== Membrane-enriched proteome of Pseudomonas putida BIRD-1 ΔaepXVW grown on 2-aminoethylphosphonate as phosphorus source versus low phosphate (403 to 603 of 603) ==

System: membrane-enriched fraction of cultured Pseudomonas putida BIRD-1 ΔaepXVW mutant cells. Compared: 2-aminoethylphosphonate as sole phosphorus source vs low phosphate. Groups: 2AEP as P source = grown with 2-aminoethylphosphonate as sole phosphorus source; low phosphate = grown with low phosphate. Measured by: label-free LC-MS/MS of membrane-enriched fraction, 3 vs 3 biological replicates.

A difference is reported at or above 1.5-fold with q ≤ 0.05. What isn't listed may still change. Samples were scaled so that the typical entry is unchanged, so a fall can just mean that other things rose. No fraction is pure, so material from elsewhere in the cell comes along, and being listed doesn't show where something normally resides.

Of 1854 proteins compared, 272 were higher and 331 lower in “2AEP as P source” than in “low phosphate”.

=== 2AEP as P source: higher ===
* PPUBIRD1_4027 Hypothetical protein, conserved [embl-cds:ADR61610] | 2.7-fold, 3/3 agree
* PPUBIRD1_3331 Multi-sensor signal transduction histidine kinase [embl-cds:ADR60928] | 2.7-fold, 3/3 agree
* murD [embl-cds:ADR61805] | 2.6-fold, 3/3 agree
* PPUBIRD1_2657 Nitrilase/cyanide hydratase and apolipoprotein N-acyltransferase [embl-cds:ADR60279] | 2.6-fold, 3/3 agree
* PPUBIRD1_2087 Acyl-CoA dehydrogenase domain protein [embl-cds:ADR59729] | 2.6-fold, 3/3 agree
* PPUBIRD1_3240 Hypothetical protein, conserved [embl-cds:ADR60839] | 2.6-fold, 3/3 agree
* PPUBIRD1_3416 Peptidase M24 [embl-cds:ADR61011] | 2.6-fold, 3/3 agree
* PPUBIRD1_4516 Acyl-CoA thioesterase II [embl-cds:ADR62082] | 2.6-fold, 3/3 agree
* PPUBIRD1_3896 HAD family hydrolase [embl-cds:ADR61482] | 2.5-fold, 3/3 agree
* hemE [embl-cds:ADR62416] | 2.5-fold, 3/3 agree
* gstE [embl-cds:ADR57919] | 2.5-fold, 3/3 agree
* pta [embl-cds:ADR58506] | 2.5-fold, 3/3 agree
* tktA [embl-cds:ADR62307] | 2.5-fold, 3/3 agree
* PPUBIRD1_1774 Malto-oligosyltrehalose trehalohydrolase [embl-cds:ADR59437] | 2.5-fold, 3/3 agree
* PPUBIRD1_4698 Hypothetical protein, conserved [embl-cds:ADR62256] | 2.5-fold, 3/3 agree
* PPUBIRD1_1134 Anti-oxidant AhpCTSA family protein [embl-cds:ADR58816] | 2.5-fold, 3/3 agree
* PPUBIRD1_5082 Phosphomannomutase/phosphoglucomutase [embl-cds:ADR62629] | 2.5-fold, 3/3 agree
* PPUBIRD1_3961 GTP pyrophosphokinase [embl-cds:ADR61544] | 2.4-fold, 3/3 agree
* PPUBIRD1_1247 Ferritin Dps family protein [embl-cds:ADR58927] | 2.4-fold, 3/3 agree
* sucC [embl-cds:ADR59334] | 2.4-fold, 3/3 agree
* oadA [embl-cds:ADR57726] | 2.4-fold, 3/3 agree
* PPUBIRD1_2803 Amidase [embl-cds:ADR60416] | 2.4-fold, 3/3 agree
* cynT [embl-cds:ADR57837] | 2.4-fold, 3/3 agree
* pstB [embl-cds:ADR62665] | 2.3-fold, 3/3 agree
* folC [embl-cds:ADR61263] | 2.3-fold, 3/3 agree
* cysH [embl-cds:ADR60954] | 2.3-fold, 3/3 agree
* mqo1 [embl-cds:ADR58483] | 2.3-fold, 3/3 agree
* PPUBIRD1_1769 glycogen debranching enzyme GlgX [embl-cds:ADR59433] | 2.3-fold, 3/3 agree
* guaB [embl-cds:ADR58763] | 2.3-fold, 3/3 agree
* purK [embl-cds:ADR57714] | 2.2-fold, 3/3 agree
* PPUBIRD1_4354 Methyl-accepting chemotaxis sensory transducer [embl-cds:ADR61928] | 2.2-fold, 3/3 agree
* PPUBIRD1_0653 Bifunctional riboflavin kinase/FMN adenylyltransferase [embl-cds:ADR58343] | 2.2-fold, 3/3 agree
* tyrB [embl-cds:ADR59839] | 2.2-fold, 3/3 agree
* anr [embl-cds:ADR59261] | 2.2-fold, 3/3 agree
* guaA [embl-cds:ADR58764] | 2.2-fold, 3/3 agree
* PPUBIRD1_2802 Putative glutathione S-transferase YghU [embl-cds:ADR60415] | 2.2-fold, 3/3 agree
* sthA [embl-cds:ADR61096] | 2.1-fold, 3/3 agree
* exsB [embl-cds:ADR58944] | 2.1-fold, 3/3 agree
* PPUBIRD1_3536 Erythronate-4-phosphate dehydrogenase [embl-cds:ADR61129] | 2.1-fold, 3/3 agree
* PPUBIRD1_1326 AAA family ATPase [embl-cds:ADR59005] | 2.1-fold, 3/3 agree
* PPUBIRD1_3895 ABC transporter ATP-binding protein [embl-cds:ADR61481] | 2.1-fold, 3/3 agree
* sucD [embl-cds:ADR59335] | 2.1-fold, 3/3 agree
* PPUBIRD1_1353 3-oxoacyl-(acyl carrier protein) synthase III [embl-cds:ADR59031] | 2.1-fold, 3/3 agree
* PPUBIRD1_1393 Nitroreductase [embl-cds:ADR59068] | 2.1-fold, 3/3 agree
* PPUBIRD1_4608 Integral membrane sensor hybrid histidine kinase [embl-cds:ADR62169] | 2.1-fold, 3/3 agree
* arcC [embl-cds:ADR58731] | 2.1-fold, 3/3 agree
* PPUBIRD1_4342 Oxidoreductase FAD/NAD(P)-binding subunit [embl-cds:ADR61916] | 2.1-fold, 3/3 agree
* PPUBIRD1_4331 Putative reductase [embl-cds:ADR61906] | 2.1-fold, 3/3 agree
* PPUBIRD1_1727 NADH-quinone oxidoreductase subunit F [embl-cds:ADR59393] | 2-fold, 3/3 agree
* PPUBIRD1_4215 Glutathione S-transferase domain-containing protein [embl-cds:ADR61793] | 2-fold, 3/3 agree
* PPUBIRD1_0433 Hypothetical protein, conserved [embl-cds:ADR58127] | 2-fold, 3/3 agree
* opdA [embl-cds:ADR57833] | 2-fold, 3/3 agree
* PPUBIRD1_4270 PhoH family protein [embl-cds:ADR61846] | 2-fold, 3/3 agree
* phoB [embl-cds:ADR62659] | 2-fold, 3/3 agree
* gcvT_2 [embl-cds:ADR62537] | 2-fold, 3/3 agree
* PPUBIRD1_0620 Uncharacterized lipoprotein yfhM [embl-cds:ADR58310] | 2-fold, 3/3 agree
* PPUBIRD1_4563 Acyl-CoA dehydrogenase domain-containing protein [embl-cds:ADR62126] | 2-fold, 3/3 agree
* purT [embl-cds:ADR61684] | 2-fold, 3/3 agree
* ispG [embl-cds:ADR58588] | 2-fold, 3/3 agree
* PPUBIRD1_2807 Saccharopine dehydrogenase [embl-cds:ADR60420] | 2-fold, 3/3 agree
* PPUBIRD1_1074 Keto-hydroxyglutarate-aldolase/keto-deoxy-phosphogluconate aldolase [embl-cds:ADR58756] | 2-fold, 3/3 agree
* purM [embl-cds:ADR61535] | 2-fold, 3/3 agree
* malQ [embl-cds:ADR59436] | 2-fold, 3/3 agree
* PPUBIRD1_1726 NADH-quinone oxidoreductase subunit G [embl-cds:ADR59392] | 2-fold, 3/3 agree
* PPUBIRD1_2301 Enoyl-CoA hydratase/isomerase [embl-cds:ADR59935] | 2-fold, 3/3 agree
* purU_2 [embl-cds:ADR61773] | 1.9-fold, 3/3 agree
* leuC [embl-cds:ADR61273] | 1.9-fold, 3/3 agree
* zwf [embl-cds:ADR58754] | 1.9-fold, 3/3 agree
* cheA [embl-cds:ADR59185] | 1.9-fold, 3/3 agree
* hemL [embl-cds:ADR62130] | 1.9-fold, 3/3 agree
* PPUBIRD1_1002 Hypothetical protein, conserved [embl-cds:ADR58684] | 1.9-fold, 3/3 agree
* PPUBIRD1_4049 Carboxyvinyl-carboxyphosphonate phosphorylmutase, putative [embl-cds:ADR61631] | 1.9-fold, 3/3 agree
* PPUBIRD1_0810 Acyl-CoA synthetase [embl-cds:ADR58496] | 1.9-fold, 3/3 agree
* PPUBIRD1_2907 Alcohol dehydrogenase, zinc-containing [embl-cds:ADR60519] | 1.8-fold, 3/3 agree
* nuoCD [embl-cds:ADR59395] | 1.8-fold, 3/3 agree
* lon [embl-cds:ADR60978] | 1.8-fold, 3/3 agree
* gap_2 [embl-cds:ADR61098] | 1.8-fold, 3/3 agree
* PPUBIRD1_4397 Putative two component, sigma54 specific, transcriptional regulator, Fis family [embl-cds:ADR61970] | 1.8-fold, 3/3 agree
* iscS [embl-cds:ADR58577] | 1.8-fold, 3/3 agree
* PPUBIRD1_2348 Glyceraldehyde-3-phosphate dehydrogenase, putative [embl-cds:ADR59980] | 1.8-fold, 3/3 agree
* PPUBIRD1_2007 3-hydroxybutyryl-CoA dehydrogenase [embl-cds:ADR59655] | 1.8-fold, 3/3 agree
* PPUBIRD1_1175 Pyridoxine/pyridoxamine 5-phosphate oxidase [embl-cds:ADR58857] | 1.8-fold, 3/3 agree
* cheV_2 [embl-cds:ADR59122] | 1.8-fold, 3/3 agree
* ptsP [embl-cds:ADR62486] | 1.8-fold, 3/3 agree
* accC [embl-cds:ADR57727] | 1.8-fold, 3/3 agree
* PPUBIRD1_2868 Pyridine nucleotide-disulfide oxidoreductase family protein [embl-cds:ADR60480] | 1.8-fold, 3/3 agree
* PPUBIRD1_1087 Phosphoribosylformylglycinamidine synthase [embl-cds:ADR58769] | 1.8-fold, 3/3 agree
* gabT [embl-cds:ADR57943] | 1.8-fold, 3/3 agree
* hsdR [embl-cds:ADR62020] | 1.7-fold, 3/3 agree
* PPUBIRD1_3347 Aconitate hydratase 2 [embl-cds:ADR60943] | 1.7-fold, 3/3 agree
* panC [embl-cds:ADR61974] | 1.7-fold, 3/3 agree
* PPUBIRD1_1349 Long-chain-fatty-acid--CoA ligase [embl-cds:ADR59027] | 1.7-fold, 3/3 agree
* PPUBIRD1_3796 Alcohol dehydrogenase, zinc-containing [embl-cds:ADR61384] | 1.7-fold, 3/3 agree
* PPUBIRD1_2214 Phosphoglucomutase [embl-cds:ADR59850] | 1.7-fold, 3/3 agree
* PPUBIRD1_5012 Exopolyphosphatase [embl-cds:ADR62560] | 1.7-fold, 3/3 agree
* PPUBIRD1_3350 Aconitate hydratase [embl-cds:ADR60946] | 1.7-fold, 3/3 agree
* fusA [embl-cds:ADR58182] | 1.7-fold, 3/3 agree
* pykA [embl-cds:ADR61778] | 1.7-fold, 3/3 agree
* PPUBIRD1_3405 Methyl-accepting chemotaxis transducer [embl-cds:ADR61000] | 1.7-fold, 3/3 agree
* PPUBIRD1_0455 Anthranilate synthase component 1 [embl-cds:ADR58149] | 1.7-fold, 3/3 agree
* clpP [embl-cds:ADR60980] | 1.6-fold, 3/3 agree
* PPUBIRD1_0252 Serine O-acetyltransferase [embl-cds:ADR57957] | 1.6-fold, 3/3 agree
* fabG_2 [embl-cds:ADR61298] | 1.5-fold, 3/3 agree
* pyrG [embl-cds:ADR61588] | 1.5-fold, 3/3 agree
* murE [embl-cds:ADR61808] | 1.5-fold, 3/3 agree
* fbp [embl-cds:ADR62382] | 1.5-fold, 3/3 agree

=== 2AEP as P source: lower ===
* PPUBIRD1_2369 Integral membrane sensor signal transduction histidine kinase [embl-cds:ADR60000] | 2.7-fold, 3/3 agree
* PPUBIRD1_2733 Response regulator [embl-cds:ADR60354] | 2.6-fold, 3/3 agree
* PPUBIRD1_3216 Hypothetical protein, conserved [embl-cds:ADR60815] | 2.6-fold, 3/3 agree
* PPUBIRD1_5099 TonB-system energizer ExbB type-1 [embl-cds:ADR62646] | 2.6-fold, 3/3 agree
* fpr [embl-cds:ADR61561] | 2.6-fold, 3/3 agree
* PPUBIRD1_1268 Hypothetical protein, conserved [embl-cds:ADR58948] | 2.6-fold, 3/3 agree
* PPUBIRD1_4434 SmpA/OmlA domain-containing protein [embl-cds:ADR62006] | 2.5-fold, 3/3 agree
* PPUBIRD1_1197 Diguanylate cyclase/phosphodiesterase with PAS/PAC and GAF sensor(s) [embl-cds:ADR58879] | 2.5-fold, 3/3 agree
* parB [embl-cds:ADR57776] | 2.5-fold, 3/3 agree
* PPUBIRD1_1418 Basic amino acid ABC transporter, ATP-binding protein [embl-cds:ADR59092] | 2.5-fold, 3/3 agree
* rplA [embl-cds:ADR58175] | 2.5-fold, 3/3 agree
* rplW [embl-cds:ADR58187] | 2.5-fold, 3/3 agree
* PPUBIRD1_4312 Leucine dehydrogenase [embl-cds:ADR61887] | 2.5-fold, 3/3 agree
* PPUBIRD1_3533 Methyl-accepting chemotaxis sensory transducer [embl-cds:ADR61126] | 2.4-fold, 3/3 agree
* PPUBIRD1_4873 Penicillin-binding protein 1A [embl-cds:ADR62426] | 2.4-fold, 3/3 agree
* hupB [embl-cds:ADR60977] | 2.4-fold, 3/3 agree
* rpmD [embl-cds:ADR58203] | 2.4-fold, 3/3 agree
* PPUBIRD1_0906 Hypothetical protein, conserved [embl-cds:ADR58590] | 2.4-fold, 3/3 agree
* rpsT [embl-cds:ADR58341] | 2.4-fold, 3/3 agree
* PPUBIRD1_3970 Alkyl hydroperoxide reductase/thiol specific antioxidant/ Mal allergen [embl-cds:ADR61553] | 2.4-fold, 3/3 agree
* rpmI [embl-cds:ADR60810] | 2.4-fold, 3/3 agree
* rpsB [embl-cds:ADR61607] | 2.4-fold, 3/3 agree
* trpG [embl-cds:ADR58151] | 2.4-fold, 3/3 agree
* rpsG [embl-cds:ADR58181] | 2.3-fold, 3/3 agree
* PPUBIRD1_0073 Structural constituent of ribosome [embl-cds:ADR57783] | 2.3-fold, 3/3 agree
* algP [embl-cds:ADR57929] | 2.3-fold, 3/3 agree
* PPUBIRD1_3378 CHAD domain-containing protein [embl-cds:ADR60973] | 2.3-fold, 3/3 agree
* PPUBIRD1_3103 Hypothetical protein, conserved [embl-cds:ADR60710] | 2.3-fold, 3/3 agree
* PPUBIRD1_0811 Hypothetical protein, conserved [embl-cds:ADR58497] | 2.3-fold, 3/3 agree
* PPUBIRD1_2534 Diguanylate cyclase [embl-cds:ADR60159] | 2.3-fold, 3/3 agree
* PPUBIRD1_0464 2-nonaprenyl-3-methyl-6-methoxy-1,4-benzoquinol hydroxylase [embl-cds:ADR58158] | 2.3-fold, 3/3 agree
* rplI [embl-cds:ADR62224] | 2.3-fold, 3/3 agree
* rplO [embl-cds:ADR58204] | 2.3-fold, 3/3 agree
* PPUBIRD1_4967 Acriflavin resistance protein [embl-cds:ADR62516] | 2.2-fold, 3/3 agree
* PPUBIRD1_0514 30S ribosomal protein S11 [embl-cds:ADR58208] | 2.2-fold, 3/3 agree
* PPUBIRD1_4041 Putative lipoprotein [embl-cds:ADR61623] | 2.2-fold, 3/3 agree
* PPUBIRD1_1380 TolC family type I secretion outer membrane protein [embl-cds:ADR59056] | 2.2-fold, 3/3 agree
* PPUBIRD1_2207 Efflux transporter, RND family, MFP subunit [embl-cds:ADR59843] | 2.2-fold, 3/3 agree
* PPUBIRD1_4405 Hypothetical protein, conserved [embl-cds:ADR61978] | 2.2-fold, 3/3 agree
* rpsU [embl-cds:ADR58121] | 2.2-fold, 3/3 agree
* rpsH [embl-cds:ADR58199] | 2.2-fold, 3/3 agree
* rplP [embl-cds:ADR58192] | 2.2-fold, 3/3 agree
* nadB [embl-cds:ADR61712] | 2.2-fold, 3/3 agree
* PPUBIRD1_1168 OmpA/MotB domain protein [embl-cds:ADR58850] | 2.2-fold, 3/3 agree
* rpmA [embl-cds:ADR58417] | 2.2-fold, 3/3 agree
* PPUBIRD1_0819 OmpA/MotB domain-containing protein [embl-cds:ADR58505] | 2.1-fold, 3/3 agree
* hisA [embl-cds:ADR58022] | 2.1-fold, 3/3 agree
* rpsQ [embl-cds:ADR58194] | 2.1-fold, 3/3 agree
* rpsR [embl-cds:ADR62226] | 2.1-fold, 3/3 agree
* rpsP [embl-cds:ADR61679] | 2.1-fold, 3/3 agree
* PPUBIRD1_3903 Peptidylprolyl isomerase FKBP-type [embl-cds:ADR61489] | 2.1-fold, 3/3 agree
* PPUBIRD1_0721 ATP-dependent protease, putative [embl-cds:ADR58408] | 2-fold, 3/3 agree
* cysD [embl-cds:ADR61834] | 2-fold, 3/3 agree
* phaF [embl-cds:ADR62349] | 2-fold, 3/3 agree
* cioA [embl-cds:ADR61921] | 2-fold, 3/3 agree
* gltD [embl-cds:ADR62417] | 2-fold, 3/3 agree
* PPUBIRD1_0767 50S ribosomal protein L25 [embl-cds:ADR58453] | 2-fold, 3/3 agree
* rpsF [embl-cds:ADR62227] | 2-fold, 3/3 agree
* glmM [embl-cds:ADR61991] | 2-fold, 3/3 agree
* PPUBIRD1_4403 Acetyl-coenzyme A synthetase 2 [embl-cds:ADR61976] | 2-fold, 3/3 agree
* PPUBIRD1_1572 GntR family transcriptional regulator [embl-cds:ADR59242] | 2-fold, 3/3 agree
* PPUBIRD1_4651 Branched chain amino acid ABC transporter ATP-binding protein [embl-cds:ADR62212] | 2-fold, 3/3 agree
* murG [embl-cds:ADR61803] | 2-fold, 3/3 agree
* PPUBIRD1_4710 TolC family type I secretion outer membrane protein [embl-cds:ADR62268] | 2-fold, 3/3 agree
* rplK [embl-cds:ADR58174] | 1.9-fold, 3/3 agree
* fadE [embl-cds:ADR61321] | 1.9-fold, 3/3 agree
* PPUBIRD1_4488 Hypothetical protein, conserved [embl-cds:ADR62058] | 1.9-fold, 3/3 agree
* rplV [embl-cds:ADR58190] | 1.9-fold, 3/3 agree
* rplM [embl-cds:ADR61824] | 1.9-fold, 3/3 agree
* PPUBIRD1_0551 Thioredoxin [embl-cds:ADR58243] | 1.9-fold, 3/3 agree
* braG [embl-cds:ADR58863] | 1.9-fold, 3/3 agree
* rplJ [embl-cds:ADR58176] | 1.9-fold, 3/3 agree
* rpsJ [embl-cds:ADR58184] | 1.9-fold, 3/3 agree
* oprD [embl-cds:ADR58923] | 1.9-fold, 3/3 agree
* gltB [embl-cds:ADR62418] | 1.9-fold, 3/3 agree
* rplC [embl-cds:ADR58185] | 1.8-fold, 3/3 agree
* prsA [embl-cds:ADR58454] | 1.8-fold, 3/3 agree
* PPUBIRD1_4846 Carboxyl-terminal protease [embl-cds:ADR62399] | 1.8-fold, 3/3 agree
* PPUBIRD1_3502 Glycerophosphoryl diester phosphodiesterase [embl-cds:ADR61095] | 1.8-fold, 3/3 agree
* rplQ [embl-cds:ADR58211] | 1.8-fold, 3/3 agree
* cysNC [embl-cds:ADR61833] | 1.8-fold, 3/3 agree
* algY [embl-cds:ADR61708] | 1.8-fold, 3/3 agree
* rplF [embl-cds:ADR58200] | 1.7-fold, 3/3 agree
* PPUBIRD1_0035 Cyclopropane-fatty-acyl-phospholipid synthase [embl-cds:ADR57745] | 1.7-fold, 3/3 agree
* gcvT [embl-cds:ADR58718] | 1.7-fold, 3/3 agree
* purH [embl-cds:ADR62167] | 1.7-fold, 3/3 agree
* arpB [embl-cds:ADR61754] | 1.7-fold, 3/3 agree
* rpsA [embl-cds:ADR61428] | 1.7-fold, 3/3 agree
* dnaK [embl-cds:ADR62002] | 1.7-fold, 3/3 agree
* rpsD [embl-cds:ADR58209] | 1.6-fold, 3/3 agree
* atpC [embl-cds:ADR57768] | 1.6-fold, 3/3 agree
* PPUBIRD1_0022 Import inner membrane translocase [embl-cds:ADR57732] | 1.6-fold, 3/3 agree
* trx [embl-cds:ADR62559] | 1.6-fold, 3/3 agree
* aceE [embl-cds:ADR58070] | 1.6-fold, 3/3 agree
* aceF [embl-cds:ADR58069] | 1.5-fold, 3/3 agree